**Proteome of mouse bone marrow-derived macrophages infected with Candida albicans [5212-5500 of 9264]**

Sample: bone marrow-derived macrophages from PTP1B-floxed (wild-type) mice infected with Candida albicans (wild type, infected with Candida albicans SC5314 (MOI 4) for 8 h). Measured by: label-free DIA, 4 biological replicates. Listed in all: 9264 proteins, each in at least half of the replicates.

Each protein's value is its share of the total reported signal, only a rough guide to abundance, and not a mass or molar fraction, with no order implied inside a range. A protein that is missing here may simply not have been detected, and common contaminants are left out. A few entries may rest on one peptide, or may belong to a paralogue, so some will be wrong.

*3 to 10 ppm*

| gene | accession | name | organism |
| --- | --- | --- | --- |
| Adap2 | Q8R2V5 | Arf-GAP with dual PH domain-containing protein 2 | Mus musculus |
| Akap13 | E9Q394 | A-kinase anchor protein 13 | Mus musculus |
| Alg1 | Q921Q3 | Chitobiosyldiphosphodolichol beta-mannosyltransferase | Mus musculus |
| ALG2 | Q59LF2 | Alpha-1,3/1,6-mannosyltransferase ALG2 | Candida albicans |
| Anln | Q8K298 | Anillin | Mus musculus |
| Ap1s2 | Q9DB50 | AP-1 complex subunit sigma-2 | Mus musculus |
| Armc1 | Q9D7A8 | Armadillo repeat-containing protein 1 | Mus musculus |
| ARO9 | A0A1D8PMC5 | Aromatic-amino-acid:2-oxoglutarate transaminase | Candida albicans |
| Arpin | Q9D0A3 | Arpin | Mus musculus |
| Avl9 | Q80U56 | Late secretory pathway protein AVL9 homolog | Mus musculus |
| BCP1 | Q59PE7 | Protein BCP1 | Candida albicans |
| BIO4 | A0A1D8PS31 | Dethiobiotin synthase | Candida albicans |
| Bloc1s3 | Q5U5M8 | Biogenesis of lysosome-related organelles complex 1 subunit 3 | Mus musculus |
| BZZ1 | A0A1D8PJ75 | Protein BZZ1 | Candida albicans |
| C2cd2l | Q80X80 | Phospholipid transfer protein C2CD2L | Mus musculus |
| CAALFM_C102220CA | Q59VX9 | NAD(P)H-hydrate epimerase | Candida albicans |
| CAALFM_C306160CA/NSA2 | P0CU36 | Ribosome biogenesis protein C3_06160C_A | Candida albicans |
| CAP1 | Q5AJU7 | AP-1-like transcription factor CAP1 | Candida albicans |
| Casp9 | Q8C3Q9 | Caspase-9 | Mus musculus |
| Ccdc43 | Q9CR29 | Coiled-coil domain-containing protein 43 | Mus musculus |
| Ccdc88a | Q5SNZ0 | Girdin | Mus musculus |
| Ccdc90b | Q8C3X2 | Coiled-coil domain-containing protein 90B, mitochondrial | Mus musculus |
| Ccm2 | Q8K2Y9 | Cerebral cavernous malformations protein 2 homolog | Mus musculus |
| Cd28 | P31041 | T-cell-specific surface glycoprotein CD28 | Mus musculus |
| Cdc23 | Q8BGZ4 | Cell division cycle protein 23 homolog | Mus musculus |
| Cdkn1a | P39689 | Cyclin-dependent kinase inhibitor 1 | Mus musculus |
| CGT1 | A0A1D8PME6 | mRNA-capping enzyme subunit alpha | Candida albicans |
| Chlsn | Q9CXL3 | Cholesin | Mus musculus |
| Chmp6 | P0C0A3 | Charged multivesicular body protein 6 | Mus musculus |
| CIA1 | Q5AG86 | Probable cytosolic iron-sulfur protein assembly protein 1 | Candida albicans |
| Ciao3 | Q7TMW6 | Cytosolic iron-sulfur assembly component 3 | Mus musculus |
| CKA1 | A0A1D8PUA2 | Casein kinase 2 catalytic subunit | Candida albicans |
| Cmc1 | Q9CPZ8 | COX assembly mitochondrial protein homolog | Mus musculus |
| Cmtm6 | Q9CZ69 | CKLF-like MARVEL transmembrane domain-containing protein 6 | Mus musculus |
| COB | P0C8L0 | Cytochrome b | Candida albicans |
| Cox6a1 | P43024 | Cytochrome c oxidase subunit 6A1, mitochondrial | Mus musculus |
| Crybg1 | Q4VC42 | Q4Aim1 protein | Mus musculus |
| Csf2ra | Q00941 | Granulocyte-macrophage colony-stimulating factor receptor subunit alpha | Mus musculus |
| Ctcf | Q61164 | Transcriptional repressor CTCF | Mus musculus |
| Cyb5r4 | Q3TDX8 | Cytochrome b5 reductase 4 | Mus musculus |
| Cyp4v2 | Q9DBW0 | Cytochrome P450 4V2 | Mus musculus |
| Dap3 | Q9ER88 | Small ribosomal subunit protein mS29 | Mus musculus |
| DDI1 | A0A1D8PFX6 | DNA damage-inducible protein 1 | Candida albicans |
| Ddx47 | Q9CWX9 | Probable ATP-dependent RNA helicase DDX47 | Mus musculus |
| Derpc | P0CG14 | Decreased expression in renal and prostate cancer protein | Mus musculus |
| Dffa | O54786 | DNA fragmentation factor subunit alpha | Mus musculus |
| Dido1 | Q8C9B9 | Death-inducer obliterator 1 | Mus musculus |
| DTD2 | A0A1D8PJK2 | D-aminoacyl-tRNA deacylase | Candida albicans |
| Dus3l | Q91XI1 | tRNA-dihydrouridine(47) synthase [NAD(P)(+)]-like | Mus musculus |
| ELP3 | A0A1D8PKD5 | Elongator complex protein 3 | Candida albicans |
| Emc10 | Q3TAS6 | ER membrane protein complex subunit 10 | Mus musculus |
| ENT2 | A0A1D8PGB7 | Epsin | Candida albicans |
| Eny2 | Q9JIX0 | Transcription and mRNA export factor ENY2 | Mus musculus |
| Ep300 | B2RWS6 | Histone acetyltransferase p300 | Mus musculus |
| ERG27 | Q5A888 | 3-keto-steroid reductase ERG27 | Candida albicans |
| Ero1b | Q8R2E9 | ERO1-like protein beta | Mus musculus |
| Fam162a | Q9D6U8 | Protein FAM162A | Mus musculus |
| Fam234a | Q8C0Z1 | Protein FAM234A | Mus musculus |
| Fam98c | F6S0H0 | F6S0Family with sequence similarity 98, member C | Mus musculus |
| FAT1 | Q59NN4 | Long-chain fatty acid transporter | Candida albicans |
| Fdxr | Q61578 | NADPH:adrenodoxin oxidoreductase, mitochondrial | Mus musculus |
| Flad1 | Q8R123 | FAD synthase | Mus musculus |
| Fmn1 | Q05860 | Formin-1 | Mus musculus |
| Fuca1 | Q99LJ1 | Tissue alpha-L-fucosidase | Mus musculus |
| Gcdh | Q60759 | Glutaryl-CoA dehydrogenase, mitochondrial | Mus musculus |
| Gch1 | Q05915 | GTP cyclohydrolase 1 | Mus musculus |
| GCN3 | A0A1D8PQT4 | eIF-2B GDP-GTP exchange factor subunit alpha | Candida albicans |
| Ghdc | Q99J23 | GH3 domain-containing protein | Mus musculus |
| GIN4 | Q59W62 | Serine/threonine-protein kinase GIN4 | Candida albicans |
| Gnl2 | Q99LH1 | Nucleolar GTP-binding protein 2 | Mus musculus |
| Gnpnat1 | Q9JK38 | Glucosamine 6-phosphate N-acetyltransferase | Mus musculus |
| Golph3l | Q8R088 | Golgi phosphoprotein 3-like | Mus musculus |
| Hccs | P53702 | Holocytochrome c-type synthase | Mus musculus |
| Hdac6 | Q9Z2V5 | Protein deacetylase HDAC6 | Mus musculus |
| Hpf1 | Q8CFE2 | Histone PARylation factor 1 | Mus musculus |
| Hps6 | Q8BLY7 | BLOC-2 complex member HPS6 | Mus musculus |
| Htatsf1 | Q8BGC0 | 17S U2 SnRNP complex component HTATSF1 | Mus musculus |
| HXT5 | A0A1D8PSH1 | Hxt5p | Candida albicans |
| Ift22 | Q9DAI2 | Intraflagellar transport protein 22 homolog | Mus musculus |
| IMG2 | A0A1D8PM86 | Mitochondrial 54S ribosomal protein IMG2 | Candida albicans |
| Inpp4a | Q9EPW0 | Inositol polyphosphate-4-phosphatase type I A | Mus musculus |
| Ints1 | Q6P4S8 | Integrator complex subunit 1 | Mus musculus |
| Ints7 | Q7TQK1 | Integrator complex subunit 7 | Mus musculus |
| Irag2 | Q60664 | Inositol 1,4,5-triphosphate receptor associated 2 | Mus musculus |
| Ireb2 | Q811J3 | Iron-responsive element-binding protein 2 | Mus musculus |
| Irf2bpl | Q8K3X4 | Probable E3 ubiquitin-protein ligase IRF2BPL | Mus musculus |
| KEX2 | A0A1D8PEG3 | Kexin | Candida albicans |
| Kiaa0513 | Q8R0A7 | Uncharacterized protein KIAA0513 | Mus musculus |
| Kntc1 | Q8C3Y4 | Kinetochore-associated protein 1 | Mus musculus |
| Ldah | Q8BVA5 | Lipid droplet-associated hydrolase | Mus musculus |
| Ldhb | P16125 | L-lactate dehydrogenase B chain | Mus musculus |
| Lilrb4b | Q61450 | Leukocyte immunoglobulin-like receptor subfamily B member 4B | Mus musculus |
| Lpcat1 | Q3TFD2 | Lysophosphatidylcholine acyltransferase 1 | Mus musculus |
| Lsm3 | P62311 | U6 snRNA-associated Sm-like protein LSm3 | Mus musculus |
| Luzp1 | Q8R4U7 | Leucine zipper protein 1 | Mus musculus |
| Lyrm4 | Q8K215 | LYR motif-containing protein 4 | Mus musculus |
| Map3k3 | Q61084 | Mitogen-activated protein kinase kinase kinase 3 | Mus musculus |
| Mapkapk3 | Q3UMW7 | MAP kinase-activated protein kinase 3 | Mus musculus |
| Max | P28574 | Protein max | Mus musculus |
| MCD4 | Q5A3M6 | GPI ethanolamine phosphate transferase 1 | Candida albicans |
| Mef2a | Q60929 | Myocyte-specific enhancer factor 2A | Mus musculus |
| MET14 | Q5A500 | Adenylyl-sulfate kinase | Candida albicans |
| MEX67 | P84149 | mRNA export factor MEX67 | Candida albicans |
| Mfap1a/Mfap1b | C0HKD8 | Microfibrillar-associated protein 1A | Mus musculus |
| Micos13 | Q8R404 | MICOS complex subunit MIC13 | Mus musculus |
| Mien1 | Q9CQ86 | Migration and invasion enhancer 1 | Mus musculus |
| Mknk1 | O08605 | MAP kinase-interacting serine/threonine-protein kinase 1 | Mus musculus |
| MMS2 | A0A1D8PFF9 | E2 ubiquitin-conjugating protein | Candida albicans |
| Morf4l1 | P60762 | Mortality factor 4-like protein 1 | Mus musculus |
| Mpv17 | P19258 | Mitochondrial inner membrane protein Mpv17 | Mus musculus |
| Mrpl13 | Q9D1P0 | Large ribosomal subunit protein uL13m | Mus musculus |
| Mrpl15 | Q9CPR5 | Large ribosomal subunit protein uL15m | Mus musculus |
| Mrpl45 | Q9D0Q7 | Large ribosomal subunit protein mL45 | Mus musculus |
| Mrpl9 | Q99N94 | Large ribosomal subunit protein bL9m | Mus musculus |
| Mrps2 | Q924T2 | Small ribosomal subunit protein uS2m | Mus musculus |
| Mrps30 | Q9D0G0 | Large ribosomal subunit protein mL65 | Mus musculus |
| Mrps5 | Q99N87 | Small ribosomal subunit protein uS5m | Mus musculus |
| Mrtfa | Q8K4J6 | Myocardin-related transcription factor A | Mus musculus |
| Mtmr2 | Q9Z2D1 | Phosphatidylinositol-3,5-bisphosphate 3-phosphatase MTMR2 | Mus musculus |
| Mtnd1 | P03888 | NADH-ubiquinone oxidoreductase chain 1 | Mus musculus |
| Nab2 | Q61127 | NGFI-A-binding protein 2 | Mus musculus |
| NAN1 | Q5AFB9 | Nan1p | Candida albicans |
| Nanp | Q9CPT3 | N-acylneuraminate-9-phosphatase | Mus musculus |
| Nbas | E9Q411 | E9Neuroblastoma amplified sequence | Mus musculus |
| Nck2 | O55033 | Cytoplasmic protein NCK2 | Mus musculus |
| Nckipsd | Q9ESJ4 | NCK-interacting protein with SH3 domain | Mus musculus |
| Nfam1 | Q8R4V1 | NFAT activation molecule 1 | Mus musculus |
| Ngly1 | Q9JI78 | Peptide-N(4)-(N-acetyl-beta-glucosaminyl)asparagine amidase | Mus musculus |
| NHP2 | Q5A6M9 | Ribonucloprotein | Candida albicans |
| Nip7 | Q9CXK8 | 60S ribosome subunit biogenesis protein NIP7 homolog | Mus musculus |
| Nop9 | Q8BMC4 | Nucleolar protein 9 | Mus musculus |
| Nqo1 | Q64669 | NAD(P)H dehydrogenase [quinone] 1 | Mus musculus |
| Nrm | Q8VC65 | Nurim | Mus musculus |
| Nudt16 | Q6P3D0 | U8 snoRNA-decapping enzyme | Mus musculus |
| Ophn1 | Q99J31 | Oligophrenin-1 | Mus musculus |
| OPT3 | A0A1D8PS61 | Opt3p | Candida albicans |
| orf19.10381 | A0A1D8PSD5 | Thioredoxin domain-containing protein | Candida albicans |
| orf19.10455 | Q5AIB5 | Protein FMP25, mitochondrial | Candida albicans |
| orf19.10693 | A0A1D8PNB1 | Ubiquitin-like domain-containing protein | Candida albicans |
| orf19.10967 | Q59S77 | Genetic interactor of prohibitins 3, mitochondrial | Candida albicans |
| orf19.10986 | A0A1D8PPW7 | NAD(+) diphosphatase | Candida albicans |
| orf19.11067 | A0A1D8PHF9 | RanBD1 domain-containing protein | Candida albicans |
| orf19.11420 | Q5AK82 | Mitochondrial 37S ribosomal protein RSM26 | Candida albicans |
| orf19.11916 | A0A1D8PE13 | Chromatin-remodeling ATPase | Candida albicans |
| orf19.12274 | Q5APF5 | Sidoreflexin | Candida albicans |
| orf19.12288 | Q5APE0 | ATP synthase assembly factor FMC1, mitochondrial | Candida albicans |
| orf19.12359 | Q5AP69 | Bifunctional 4-hydroxy-4-methyl-2-oxoglutarate aldolase/oxaloacetate decarboxylase | Candida albicans |
| orf19.12425 | Q5AL17 | Spermine synthase | Candida albicans |
| orf19.12625 | G1UAZ9 | Uncharacterized protein | Candida albicans |
| orf19.12715 | Q5A3M0 | CoA-binding domain-containing protein | Candida albicans |
| orf19.12816 | Q5A5P4 | Tetratricopeptide repeat-containing protein | Candida albicans |
| orf19.13255 | Q5A0H8 | Polyubiquitin-binding protein | Candida albicans |
| orf19.13382 | Q5ANE2 | ANK_REP_REGION domain-containing protein | Candida albicans |
| orf19.13682 | A0A1D8PSW2 | Threonine aldolase | Candida albicans |
| orf19.13906 | A0A1D8PQW4 | DUF3844 domain-containing protein | Candida albicans |
| orf19.13918 | Q5AGX4 | Membrane insertase | Candida albicans |
| orf19.14145 | A0A1D8PDC2 | Uncharacterized protein | Candida albicans |
| orf19.1448.1 | A0A1D8PGE0 | Dynein light chain | Candida albicans |
| orf19.3704.1 | A0A1D8PTL2 | Mitochondrial 37S ribosomal protein RSM19 | Candida albicans |
| orf19.639.1 | A0A1D8PSW9 | Mitochondrial 54S ribosomal protein YmL44 | Candida albicans |
| orf19.7109 | A0A1D8PQI0 | ANK_REP_REGION domain-containing protein | Candida albicans |
| orf19.7140 | A0A1D8PRK7 | Catechol O-methyltransferase | Candida albicans |
| orf19.7210 | A0A1D8PFU2 | Protein MEMO1 | Candida albicans |
| orf19.7664 | A0A1D8PUC3 | Zinc finger C2H2 LYAR-type domain-containing protein | Candida albicans |
| orf19.8184 | Q5A6K5 | Mitochondrial 54S ribosomal protein YmL32 | Candida albicans |
| orf19.8224 | Q59X87 | S-adenosylmethionine-dependent methyltransferase | Candida albicans |
| orf19.8582 | Q5A4X9 | Endonuclease | Candida albicans |
| orf19.8656 | A0A1D8PD79 | Nucleoporin | Candida albicans |
| orf19.8733 | A0A1D8PF88 | MICOS complex subunit | Candida albicans |
| orf19.9007 | Q59K70 | Serine aminopeptidase S33 domain-containing protein | Candida albicans |
| orf19.9291 | Q5AJ69 | LOG family protein | Candida albicans |
| orf19.9569 | A0A1D8PG94 | Mitochondrial 54S ribosomal protein YmL47 | Candida albicans |
| orf19.9584 | Q5AD31 | Gfo/Idh/MocA-like oxidoreductase N-terminal domain-containing protein | Candida albicans |
| orf19.9612 | Q5AD02 | Allantoicase | Candida albicans |
| orf19.9639 | Q5ACX5 | Cystathionine beta-lyase | Candida albicans |
| orf19.9796 | A0A1D8PHS4 | ANK_REP_REGION domain-containing protein | Candida albicans |
| orf19.9803 | Q59Z37 | CBS domain-containing protein | Candida albicans |
| orf19.9841 | A0A1D8PF30 | Tubulin-binding prefolding complex subunit | Candida albicans |
| Osbpl3 | Q9DBS9 | Oxysterol-binding protein-related protein 3 | Mus musculus |
| Otud4 | B2RRE7 | OTU domain-containing protein 4 | Mus musculus |
| Ovca2 | Q9D7E3 | Esterase OVCA2 | Mus musculus |
| Pak1ip1 | Q9DCE5 | p21-activated protein kinase-interacting protein 1 | Mus musculus |
| Pald1 | P70261 | Paladin | Mus musculus |
| Parvg | Q9ERD8 | Gamma-parvin | Mus musculus |
| PBP2 | Q5A8H8 | Pbp2p | Candida albicans |
| Pbrm1 | Q8BSQ9 | Protein polybromo-1 | Mus musculus |
| PDK2 | A0A1D8PTU9 | Protein-serine/threonine kinase | Candida albicans |
| Pdp1 | Q3UV70 | [Pyruvate dehydrogenase [acetyl-transferring]]-phosphatase 1, mitochondrial | Mus musculus |
| Pgpep1 | Q9ESW8 | Pyroglutamyl-peptidase 1 | Mus musculus |
| Phf11 | A6H5X4 | PHD finger protein 11 | Mus musculus |
| Phka2 | Q8BWJ3 | Phosphorylase b kinase regulatory subunit alpha, liver isoform | Mus musculus |
| PHO15 | Q59WC5 | 4-nitrophenylphosphatase | Candida albicans |
| Phpt1 | Q9DAK9 | 14 kDa phosphohistidine phosphatase | Mus musculus |
| Pip5k1a | P70182 | Phosphatidylinositol 4-phosphate 5-kinase type-1 alpha | Mus musculus |
| Pithd1 | Q8BWR2 | PITH domain-containing protein 1 | Mus musculus |
| Plaur | P35456 | Urokinase plasminogen activator surface receptor | Mus musculus |
| Plcl2 | Q8K394 | Inactive phospholipase C-like protein 2 | Mus musculus |
| Pmvk | Q9D1G2 | Phosphomevalonate kinase | Mus musculus |
| POL3 | A0A1D8PR64 | DNA polymerase | Candida albicans |
| Polr1a | O35134 | DNA-directed RNA polymerase I subunit RPA1 | Mus musculus |
| Ppan | Q91YU8 | Suppressor of SWI4 1 homolog | Mus musculus |
| Ppip5k2 | Q6ZQB6 | Inositol hexakisphosphate and diphosphoinositol-pentakisphosphate kinase 2 | Mus musculus |
| Ppp1r8 | Q8R3G1 | Nuclear inhibitor of protein phosphatase 1 | Mus musculus |
| Prkx | Q922R0 | cAMP-dependent protein kinase catalytic subunit PRKX | Mus musculus |
| Prmt3 | Q922H1 | Protein arginine N-methyltransferase 3 | Mus musculus |
| Psmg3 | Q9CZH3 | Proteasome assembly chaperone 3 | Mus musculus |
| Ptrhd1 | D3Z4S3 | Putative peptidyl-tRNA hydrolase PTRHD1 | Mus musculus |
| Pus1 | Q9WU56 | Pseudouridylate synthase 1 homolog | Mus musculus |
| Rab3ip | Q68EF0 | Rab-3A-interacting protein | Mus musculus |
| Rasl2-9 | Q61820 | GTP-binding nuclear protein Ran, testis-specific isoform | Mus musculus |
| Rbm27 | Q5SFM8 | RNA-binding protein 27 | Mus musculus |
| Retreg2 | Q6NS82 | Reticulophagy regulator 2 | Mus musculus |
| Rfk | Q8CFV9 | Riboflavin kinase | Mus musculus |
| Rilpl2 | Q99LE1 | RILP-like protein 2 | Mus musculus |
| Rit1 | P70426 | GTP-binding protein Rit1 | Mus musculus |
| Rmdn1 | Q9DCV4 | Regulator of microtubule dynamics protein 1 | Mus musculus |
| Rnaseh2b | Q80ZV0 | Ribonuclease H2 subunit B | Mus musculus |
| Rnaseh2c | Q9CQ18 | Ribonuclease H2 subunit C | Mus musculus |
| Rpa3 | Q9CQ71 | Replication protein A 14 kDa subunit | Mus musculus |
| Rpe | Q8VEE0 | Ribulose-phosphate 3-epimerase | Mus musculus |
| Rprd2 | Q6NXI6 | Regulation of nuclear pre-mRNA domain-containing protein 2 | Mus musculus |
| Rps6ka5 | Q8C050 | Ribosomal protein S6 kinase alpha-5 | Mus musculus |
| RSC58 | A0A1D8PG45 | Uncharacterized protein | Candida albicans |
| RSC9 | Q5AA11 | RFX-type winged-helix domain-containing protein | Candida albicans |
| SDA1 | Q59PR7 | Protein SDA1 | Candida albicans |
| SEC65 | Q5A9A9 | RNA-binding signal recognition particle subunit | Candida albicans |
| Senp3 | Q9EP97 | Sentrin-specific protease 3 | Mus musculus |
| SIN4 | Q59PP6 | Mediator of RNA polymerase II transcription subunit 16 | Candida albicans |
| SKI8 | Q5A8I4 | SKI complex subunit WD repeat protein | Candida albicans |
| Slc33a1 | Q99J27 | Acetyl-coenzyme A transporter 1 | Mus musculus |
| Slc35e1 | Q8CD26 | Solute carrier family 35 member E1 | Mus musculus |
| Slc39a11 | Q8BWY7 | Zinc transporter ZIP11 | Mus musculus |
| Slc39a7 | Q31125 | Zinc transporter SLC39A7 | Mus musculus |
| Smarcc1 | P97496 | SWI/SNF complex subunit SMARCC1 | Mus musculus |
| Smndc1 | Q8BGT7 | Survival of motor neuron-related-splicing factor 30 | Mus musculus |
| Snx18 | Q91ZR2 | Sorting nexin-18 | Mus musculus |
| Snx29 | Q9D3S3 | Sorting nexin-29 | Mus musculus |
| SOU1 | P87219 | Sorbose reductase SOU1 | Candida albicans |
| SPA2 | A0A1D8PFH4 | Spa2p | Candida albicans |
| Sppl2a | Q9JJF9 | Signal peptide peptidase-like 2A | Mus musculus |
| Spryd4 | Q91WK1 | SPRY domain-containing protein 4 | Mus musculus |
| SPT4 | Q5AK73 | Transcription elongation factor SPT4 | Candida albicans |
| STH1 | A0A1D8PJG4 | RSC chromatin remodeling complex ATPase subunit | Candida albicans |
| Stk11ip | Q3TAA7 | Serine/threonine-protein kinase 11-interacting protein | Mus musculus |
| Stx18 | Q8VDS8 | Syntaxin-18 | Mus musculus |
| Sumo2 | P61957 | Small ubiquitin-related modifier 2 | Mus musculus |
| TCC1 | A0A1D8PKT0 | Tcc1p | Candida albicans |
| Thyn1 | Q91YJ3 | Thymocyte nuclear protein 1 | Mus musculus |
| Timm23 | Q9WTQ8 | Mitochondrial import inner membrane translocase subunit Tim23 | Mus musculus |
| Tk1 | P04184 | Thymidine kinase, cytosolic | Mus musculus |
| Tle4 | Q62441 | Transducin-like enhancer protein 4 | Mus musculus |
| Tmem135 | Q9CYV5 | Transmembrane protein 135 | Mus musculus |
| Tmem192 | Q9CXT7 | Transmembrane protein 192 | Mus musculus |
| Tmem87a | Q8BXN9 | Transmembrane protein 87A | Mus musculus |
| Tmppe | D3Z286 | D3Transmembrane protein with metallophosphoesterase domain | Mus musculus |
| Tmtc3 | Q8BRH0 | Protein O-mannosyl-transferase TMTC3 | Mus musculus |
| Tnip3 | Q3SXA6 | Q3TNFAIP3-interacting protein 3 | Mus musculus |
| Tomm22 | Q9CPQ3 | Mitochondrial import receptor subunit TOM22 homolog | Mus musculus |
| Tpcn2 | Q8BWC0 | Two pore channel protein 2 | Mus musculus |
| Tpx2 | A2APB8 | Targeting protein for Xklp2 | Mus musculus |
| Trim34a | Q99PP6 | E3 ubiquitin-protein ligase TRIM34A | Mus musculus |
| TRM5 | Q59TN1 | tRNA (guanine(37)-N(1))-methyltransferase | Candida albicans |
| Trmt1 | Q3TX08 | tRNA (guanine(26)-N(2))-dimethyltransferase | Mus musculus |
| Trmt1l | A2RSY6 | tRNA (guanine(27)-N(2))-dimethyltransferase | Mus musculus |
| Trrap | Q80YV3 | Transformation/transcription domain-associated protein | Mus musculus |
| Tsc22d4 | Q9EQN3 | TSC22 domain family protein 4 | Mus musculus |
| TSR1 | Q5A346 | Tsr1p | Candida albicans |
| Tubb2b | Q9CWF2 | Tubulin beta-2B chain | Mus musculus |
| Tubgcp2 | Q921G8 | Gamma-tubulin complex component 2 | Mus musculus |
| Txndc9 | Q9CQ79 | Thioredoxin domain-containing protein 9 | Mus musculus |
| UBC8 | Q59T91 | E2 ubiquitin-conjugating protein | Candida albicans |
| Ube2e2 | Q91W82 | Ubiquitin-conjugating enzyme E2 E2 | Mus musculus |
| Ube2g2 | P60605 | Ubiquitin-conjugating enzyme E2 G2 | Mus musculus |
| UBR1 | A0A1D8PLP8 | E3 ubiquitin-protein ligase | Candida albicans |
| Utp18 | Q5SSI6 | U3 small nucleolar RNA-associated protein 18 homolog | Mus musculus |
| UTP5 | A0A1D8PU59 | Utp5p | Candida albicans |
| UTP9 | Q5ADY1 | Utp9p | Candida albicans |
| Vkorc1l1 | Q6TEK5 | Vitamin K epoxide reductase complex subunit 1-like protein 1 | Mus musculus |
| Wdr3 | Q8BHB4 | WD repeat-containing protein 3 | Mus musculus |
| Wdr48 | Q8BH57 | WD repeat-containing protein 48 | Mus musculus |
| Wdr75 | Q3U821 | WD repeat-containing protein 75 | Mus musculus |
| Wwp2 | Q9DBH0 | NEDD4-like E3 ubiquitin-protein ligase WWP2 | Mus musculus |
| Yipf3 | Q3UDR8 | Protein YIPF3 | Mus musculus |
| Yipf4 | Q8C407 | Protein YIPF4 | Mus musculus |
| Zfyve16 | Q80U44 | Zinc finger FYVE domain-containing protein 16 | Mus musculus |
| Znf330 | Q922H9 | Zinc finger protein 330 | Mus musculus |
| Znf638 | Q61464 | Zinc finger protein 638 | Mus musculus |
| Zranb2 | Q9R020 | Zinc finger Ran-binding domain-containing protein 2 | Mus musculus |
| Zwint | Q9CQU5 | Outer kinetochore KNL1 complex subunit ZWINT | Mus musculus |